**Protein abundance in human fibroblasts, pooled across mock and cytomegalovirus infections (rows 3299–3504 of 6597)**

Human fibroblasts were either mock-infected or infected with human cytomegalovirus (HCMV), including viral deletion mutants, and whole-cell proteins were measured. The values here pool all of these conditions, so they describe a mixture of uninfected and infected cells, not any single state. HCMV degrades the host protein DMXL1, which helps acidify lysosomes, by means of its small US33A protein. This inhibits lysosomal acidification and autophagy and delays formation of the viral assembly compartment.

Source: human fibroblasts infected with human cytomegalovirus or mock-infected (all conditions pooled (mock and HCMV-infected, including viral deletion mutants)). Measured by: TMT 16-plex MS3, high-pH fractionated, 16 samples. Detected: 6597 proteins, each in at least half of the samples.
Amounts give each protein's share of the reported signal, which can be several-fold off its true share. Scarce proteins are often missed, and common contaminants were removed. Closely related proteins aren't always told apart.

Angio-associated migratory cell protein (AAMP) [Q13685]: 54 ppm; Caspase-3 (CASP3) [P42574]: 54 ppm; Ribosome biogenesis protein NOP53 (NOP53) [Q9NZM5]: 54 ppm; DDB1- and CUL4-associated factor 1 (DCAF1) [Q9Y4B6]: 54 ppm; Peroxisomal carnitine O-octanoyltransferase (CROT) [Q9UKG9]: 54 ppm; DNA helicase/primase complex-associated protein (UL102) [F5HIG1] from Human cytomegalovirus: 53 ppm; DCN1-like protein 5 (DCUN1D5) [Q9BTE7]: 53 ppm; Serine hydrolase RBBP9 (RBBP9) [O75884]: 53 ppm; Polycomb protein EED (EED) [O75530]: 53 ppm; Inactive C-alpha-formylglycine-generating enzyme 2 (SUMF2) [Q8NBJ7]: 53 ppm; Protein dpy-30 homolog (DPY30) [Q9C005]: 53 ppm; Endophilin-B2 (SH3GLB2) [Q9NR46]: 53 ppm; UPF0696 protein C11orf68 (C11orf68) [Q9H3H3]: 53 ppm; Nuclear factor of activated T-cells, cytoplasmic 4 (NFATC4) [Q14934]: 53 ppm; Vacuolar protein sorting-associated protein 28 homolog (VPS28) [Q9UK41]: 53 ppm; Nucleolar and spindle-associated protein 1 (NUSAP1) [Q9BXS6]: 53 ppm; Cancer-related nucleoside-triphosphatase (NTPCR) [Q9BSD7]: 53 ppm; Sorting nexin-29 (SNX29) [Q8TEQ0]: 53 ppm; Cysteine protease ATG4B (ATG4B) [Q9Y4P1]: 53 ppm.
Cytochrome b5 (CYB5A) [P00167]: 53 ppm; SEC14-like protein 2 (SEC14L2) [O76054]: 53 ppm; Bromodomain-containing protein 9 (BRD9) [Q9H8M2]: 53 ppm; Small ribosomal subunit protein mS40 (MRPS18B) [Q9Y676]: 53 ppm; Translation initiation factor IF-2, mitochondrial (MTIF2) [P46199]: 53 ppm; Endoplasmic reticulum lectin 1 (ERLEC1) [Q96DZ1]: 53 ppm; Cingulin (CGN) [Q9P2M7]: 53 ppm; Histone-lysine N-methyltransferase SMYD3 (SMYD3) [Q9H7B4]: 53 ppm; Nuclear receptor coactivator 5 (NCOA5) [Q9HCD5]: 53 ppm; Small ribosomal subunit protein bS6m (MRPS6) [P82932]: 53 ppm; E3 ubiquitin-protein ligase makorin-2 (MKRN2) [Q9H000]: 53 ppm; Protein cholesin (CHLSN) [Q9BRJ6]: 53 ppm; E3 ubiquitin-protein ligase UBR3 (UBR3) [Q6ZT12]: 53 ppm; Origin recognition complex subunit 5 (ORC5) [O43913]: 53 ppm; Ribosomal RNA-processing protein 7 homolog A (RRP7A) [Q9Y3A4]: 52 ppm; NAD(+) hydrolase SARM1 (SARM1) [Q6SZW1]: 52 ppm; N(6)-adenosine-methyltransferase catalytic subunit METTL3 (METTL3) [Q86U44]: 52 ppm; Protein C10 (C12orf57) [Q99622]: 52 ppm; Sorting nexin-30 (SNX30) [Q5VWJ9]: 52 ppm.
Partitioning defective 3 homolog (PARD3) [Q8TEW0]: 52 ppm; Ankyrin repeat domain-containing protein 50 (ANKRD50) [Q9ULJ7]: 52 ppm; MICOS complex subunit MIC27 (APOOL) [Q6UXV4]: 52 ppm; Nuclear receptor corepressor 2 (NCOR2) [Q9Y618]: 52 ppm; Origin recognition complex subunit 3 (ORC3) [Q9UBD5]: 52 ppm; PIH1 domain-containing protein 1 (PIH1D1) [Q9NWS0]: 52 ppm; EARP and GARP complex-interacting protein 1 (EIPR1) [Q53HC9]: 52 ppm; Fatty acyl-CoA reductase 1 (FAR1) [Q8WVX9]: 52 ppm; Protein UL96 (UL96) [F5H8R6] from Human cytomegalovirus: 52 ppm; Ubiquitin carboxyl-terminal hydrolase MINDY-3 (MINDY3) [Q9H8M7]: 52 ppm; Cytochrome P450 20A1 (CYP20A1) [Q6UW02]: 52 ppm; Coiled-coil domain-containing protein 9 (CCDC9) [Q9Y3X0]: 52 ppm; Protein UL49 (UL49) [Q6SW82] from Human cytomegalovirus: 52 ppm; Bifunctional UDP-N-acetylglucosamine 2-epimerase/N-acetylmannosamine kinase (GNE) [Q9Y223]: 52 ppm; Gremlin-1 (GREM1) [O60565]: 52 ppm; Thy-1 membrane glycoprotein (THY1) [P04216]: 52 ppm; Tubulin-specific chaperone cofactor E-like protein (TBCEL) [Q5QJ74]: 52 ppm; E3 ubiquitin-protein ligase ARIH2 (ARIH2) [O95376]: 52 ppm; Sulfiredoxin-1 (SRXN1) [Q9BYN0]: 52 ppm.
F-box only protein 30 (FBXO30) [Q8TB52]: 52 ppm; Sphingomyelin phosphodiesterase 4 (SMPD4) [Q9NXE4]: 52 ppm; Zinc finger CCCH domain-containing protein 11A (ZC3H11A) [O75152]: 52 ppm; Erbin (ERBIN) [Q96RT1]: 52 ppm; Transcription initiation factor IIE subunit beta (GTF2E2) [P29084]: 52 ppm; FAST kinase domain-containing protein 2, mitochondrial (FASTKD2) [Q9NYY8]: 52 ppm; DNA polymerase beta (POLB) [P06746]: 52 ppm; Large ribosomal subunit protein mL45 (MRPL45) [Q9BRJ2]: 52 ppm; NADH dehydrogenase [ubiquinone] 1 alpha subcomplex subunit 8 (NDUFA8) [P51970]: 52 ppm; SAM and SH3 domain-containing protein 1 (SASH1) [O94885]: 52 ppm; Maspardin (SPG21) [Q9NZD8]: 52 ppm; Putative protein-lysine deacylase ABHD14B (ABHD14B) [Q96IU4]: 52 ppm; WD repeat-containing protein 55 (WDR55) [Q9H6Y2]: 52 ppm; Coiled-coil domain-containing protein 90B, mitochondrial (CCDC90B) [Q9GZT6]: 52 ppm; Polynucleotide 5'-hydroxyl-kinase NOL9 (NOL9) [Q5SY16]: 52 ppm; Leucine-rich repeat and calponin homology domain-containing protein 2 (LRCH2) [Q5VUJ6]: 52 ppm; Pseudouridylate synthase RPUSD2 (RPUSD2) [Q8IZ73]: 52 ppm; Ubiquitin carboxyl-terminal hydrolase 11 (USP11) [P51784]: 52 ppm; Apolipoprotein E (APOE) [P02649]: 52 ppm.
Guanine nucleotide-binding protein subunit beta-like protein 1 (GNB1L) [Q9BYB4]: 52 ppm; Collagen alpha-1(I) chain (COL1A1) [P02452]: 51 ppm; Adenylate kinase 4, mitochondrial (AK4) [P27144]: 51 ppm; Mitochondrial antiviral-signaling protein (MAVS) [Q7Z434]: 51 ppm; MOB-like protein phocein (MOB4) [Q9Y3A3]: 51 ppm; Uridine-cytidine kinase 2 (UCK2) [Q9BZX2]: 51 ppm; Catenin alpha-2 (CTNNA2) [P26232]: 51 ppm; Oxysterol-binding protein-related protein 9 (OSBPL9) [Q96SU4]: 51 ppm; Guanine nucleotide-binding protein-like 3-like protein (GNL3L) [Q9NVN8]: 51 ppm; Complex I intermediate-associated protein 30, mitochondrial (NDUFAF1) [Q9Y375]: 51 ppm; Xaa-Pro aminopeptidase 3 (XPNPEP3) [Q9NQH7]: 51 ppm; Calpain-7 (CAPN7) [Q9Y6W3]: 51 ppm; 55 kDa erythrocyte membrane protein (MPP1) [Q00013]: 51 ppm; Inhibitor of nuclear factor kappa-B kinase subunit beta (IKBKB) [O14920]: 51 ppm; Peptidyl-prolyl cis-trans isomerase FKBP1A (FKBP1A) [P62942]: 51 ppm; Transmembrane protein 230 (TMEM230) [Q96A57]: 51 ppm; CDK-activating kinase assembly factor MAT1 (MNAT1) [P51948]: 51 ppm; Protein Dr1 (DR1) [Q01658]: 51 ppm; Lysyl oxidase homolog 2 (LOXL2) [Q9Y4K0]: 51 ppm.
Something about silencing protein 10 (UTP3) [Q9NQZ2]: 51 ppm; Integrin alpha-1 (ITGA1) [P56199]: 51 ppm; Cytochrome b-c1 complex subunit 8 (UQCRQ) [O14949]: 51 ppm; RNA-binding protein 6 (RBM6) [P78332]: 51 ppm; Protein UL16 (UL16) [F5HG68] from Human cytomegalovirus: 51 ppm; Periostin (POSTN) [Q15063]: 51 ppm; Molybdopterin synthase sulfur carrier subunit (MOCS2) [O96033]: 51 ppm; Negative elongation factor C/D (NELFCD) [Q8IXH7]: 51 ppm; Importin-8 (IPO8) [O15397]: 50 ppm; NADH dehydrogenase [ubiquinone] 1 alpha subcomplex subunit 6 (NDUFA6) [P56556]: 50 ppm; Ribose-5-phosphate isomerase (RPIA) [P49247]: 50 ppm; G-protein coupled receptor-associated protein LMBRD2 (LMBRD2) [Q68DH5]: 50 ppm; Proline-rich protein PRCC (PRCC) [Q92733]: 50 ppm; Phospholysine phosphohistidine inorganic pyrophosphate phosphatase (LHPP) [Q9H008]: 50 ppm; Superkiller complex protein 8 (SKIC8) [Q9GZS3]: 50 ppm; CD81 antigen (CD81) [P60033]: 50 ppm; Anillin (ANLN) [Q9NQW6]: 50 ppm; Large ribosomal subunit protein mL41 (MRPL41) [Q8IXM3]: 50 ppm; General transcription and DNA repair factor IIH helicase subunit XPD (ERCC2) [P18074]: 50 ppm.
Serine/threonine-protein kinase 4 (STK4) [Q13043]: 50 ppm; Adenylate kinase isoenzyme 6 (AK6) [Q9Y3D8]: 50 ppm; mRNA export factor GLE1 (GLE1) [Q53GS7]: 50 ppm; Tumor protein D53 (TPD52L1) [Q16890]: 50 ppm; LIM and senescent cell antigen-like-containing domain protein 2 (LIMS2) [Q7Z4I7]: 50 ppm; PTB domain-containing engulfment adapter protein 1 (GULP1) [Q9UBP9]: 50 ppm; Pleckstrin homology domain-containing family O member 2 (PLEKHO2) [Q8TD55]: 50 ppm; Dual specificity tyrosine-phosphorylation-regulated kinase 1A (DYRK1A) [Q13627]: 50 ppm; L-aminoadipate-semialdehyde dehydrogenase-phosphopantetheinyl transferase (AASDHPPT) [Q9NRN7]: 50 ppm; Charged multivesicular body protein 7 (CHMP7) [Q8WUX9]: 50 ppm; Mitochondrial Rho GTPase 1 (RHOT1) [Q8IXI2]: 50 ppm; Chromodomain-helicase-DNA-binding protein 8 (CHD8) [Q9HCK8]: 50 ppm; Phosphatidylinositol 3-kinase regulatory subunit alpha (PIK3R1) [P27986]: 50 ppm; Abscission/NoCut checkpoint regulator (ZFYVE19) [Q96K21]: 50 ppm; Envelope glycoprotein US27 (US27) [F5HDK1] from Human cytomegalovirus: 50 ppm; Retinol dehydrogenase 11 (RDH11) [Q8TC12]: 50 ppm; 1-phosphatidylinositol 4,5-bisphosphate phosphodiesterase eta-1 (PLCH1) [Q4KWH8]: 50 ppm; Hexokinase-3 (HK3) [P52790]: 49 ppm; Ubiquitin carboxyl-terminal hydrolase 32 (USP32) [Q8NFA0]: 49 ppm.
Inositol hexakisphosphate and diphosphoinositol-pentakisphosphate kinase 2 (PPIP5K2) [O43314]: 49 ppm; ATPase PAAT (PAAT) [Q9H8K7]: 49 ppm; Progranulin (GRN) [P28799]: 49 ppm; Zinc finger protein 512 (ZNF512) [Q96ME7]: 49 ppm; Katanin p60 ATPase-containing subunit A1 (KATNA1) [O75449]: 49 ppm; Tubulin gamma-2 chain (TUBG2) [Q9NRH3]: 49 ppm; Lumican (LUM) [P51884]: 49 ppm; Prostaglandin reductase 2 (PTGR2) [Q8N8N7]: 49 ppm; Ubiquilin-4 (UBQLN4) [Q9NRR5]: 49 ppm; Collagen alpha-2(I) chain (COL1A2) [P08123]: 49 ppm; Retinol dehydrogenase 14 (RDH14) [Q9HBH5]: 49 ppm; Integrator complex subunit 4 (INTS4) [Q96HW7]: 49 ppm; Ras-related protein R-Ras (RRAS) [P10301]: 49 ppm; Endoglin (ENG) [P17813]: 49 ppm; Sialidase-1 (NEU1) [Q99519]: 49 ppm; Target of EGR1 protein 1 (TOE1) [Q96GM8]: 49 ppm; Structural maintenance of chromosomes protein 6 (SMC6) [Q96SB8]: 49 ppm; Protein GOLM2 (GOLM2) [Q6P4E1]: 49 ppm; CCR4-NOT transcription complex subunit 2 (CNOT2) [Q9NZN8]: 49 ppm.
Disks large-associated protein 4 (DLGAP4) [Q9Y2H0]: 49 ppm; Thioredoxin, mitochondrial (TXN2) [Q99757]: 49 ppm; Gamma-taxilin (TXLNG) [Q9NUQ3]: 49 ppm; Mesoderm induction early response protein 1 (MIER1) [Q8N108]: 49 ppm; Dynein axonemal assembly factor 10 (DNAAF10) [Q96MX6]: 49 ppm; COMM domain-containing protein 7 (COMMD7) [Q86VX2]: 49 ppm; Vacuolar protein sorting-associated protein VTA1 homolog (VTA1) [Q9NP79]: 49 ppm; Activating transcription factor 7-interacting protein 1 (ATF7IP) [Q6VMQ6]: 49 ppm; Mitochondrial import receptor subunit TOM20 homolog (TOMM20) [Q15388]: 49 ppm; V-type proton ATPase subunit S1 (ATP6AP1) [Q15904]: 49 ppm; Sorting nexin-27 (SNX27) [Q96L92]: 49 ppm; Mannosyl-oligosaccharide 1,2-alpha-mannosidase IA (MAN1A1) [P33908]: 49 ppm; Uncharacterized protein FLJ45252 (Q6ZSR9): 49 ppm; Sterile alpha motif domain-containing protein 9-like (SAMD9L) [Q8IVG5]: 49 ppm; Multifunctional methyltransferase subunit TRM112-like protein (TRMT112) [Q9UI30]: 49 ppm; KH domain-containing RNA-binding protein QKI (QKI) [Q96PU8]: 49 ppm; Testis-specific Y-encoded-like protein 1 (TSPYL1) [Q9H0U9]: 49 ppm; tRNA (guanine-N(7)-)-methyltransferase (METTL1) [Q9UBP6]: 49 ppm; Small ribosomal subunit protein uS14 (RPS29) [P62273]: 49 ppm.
Endoplasmic reticulum protein SC65 (P3H4) [Q92791]: 49 ppm; 5'-AMP-activated protein kinase catalytic subunit alpha-2 (PRKAA2) [P54646]: 49 ppm; Serine/threonine-protein kinase N1 (PKN1) [Q16512]: 49 ppm; HLA class I histocompatibility antigen, C alpha chain (HLA-C) [P10321]: 49 ppm; Protein CIP2A (CIP2A) [Q8TCG1]: 49 ppm; ADP-ribosylation factor-binding protein GGA2 (GGA2) [Q9UJY4]: 49 ppm; Bromodomain adjacent to zinc finger domain protein 2A (BAZ2A) [Q9UIF9]: 49 ppm; E3 ubiquitin-protein ligase TRIM56 (TRIM56) [Q9BRZ2]: 49 ppm; Coatomer subunit zeta-2 (COPZ2) [Q9P299]: 49 ppm; Hypoxia-inducible factor 1-alpha inhibitor (HIF1AN) [Q9NWT6]: 48 ppm; Bromodomain-containing protein 2 (BRD2) [P25440]: 48 ppm; Nucleotidyltransferase MB21D2 (MB21D2) [Q8IYB1]: 48 ppm; Protein Njmu-R1 (C17orf75) [Q9HAS0]: 48 ppm; Fibronectin type III and SPRY domain-containing protein 1 (FSD1) [Q9BTV5]: 48 ppm; Neuropilin-1 (NRP1) [O14786]: 48 ppm; DNA-directed RNA polymerases I, II, and III subunit RPABC5 (POLR2L) [P62875]: 48 ppm; Secretory carrier-associated membrane protein 3 (SCAMP3) [O14828]: 48 ppm; Microtubule cross-linking factor 2 (MTCL2) [O94964]: 48 ppm; Zinc finger protein 281 (ZNF281) [Q9Y2X9]: 48 ppm.
Outer mitochondrial transmembrane helix translocase (ATAD1) [Q8NBU5]: 48 ppm; Prenylated Rab acceptor protein 1 (RABAC1) [Q9UI14]: 48 ppm; DNA-directed RNA polymerase III subunit RPC2 (POLR3B) [Q9NW08]: 48 ppm; Ras-related protein Rab-27A (RAB27A) [P51159]: 48 ppm; Protein transport protein Sec61 subunit beta (SEC61B) [P60468]: 48 ppm; Mitogen-activated protein kinase kinase kinase kinase 5 (MAP4K5) [Q9Y4K4]: 48 ppm; Delta(14)-sterol reductase LBR (LBR) [Q14739]: 48 ppm; Ras-related protein R-Ras2 (RRAS2) [P62070]: 48 ppm; EGF domain-specific O-linked N-acetylglucosamine transferase (EOGT) [Q5NDL2]: 48 ppm; Evolutionarily conserved signaling intermediate in Toll pathway, mitochondrial (ECSIT) [Q9BQ95]: 48 ppm; RNA-binding protein with multiple splicing (RBPMS) [Q93062]: 48 ppm; Poly(A) polymerase alpha (PAPOLA) [P51003]: 48 ppm; Cytochrome c oxidase subunit 2 (MT-CO2) [P00403]: 48 ppm; Protein O-glucosyltransferase 2 (POGLUT2) [Q6UW63]: 48 ppm; Pre-mRNA-processing factor 17 (CDC40) [O60508]: 48 ppm; Spindle assembly abnormal protein 6 homolog (SASS6) [Q6UVJ0]: 48 ppm.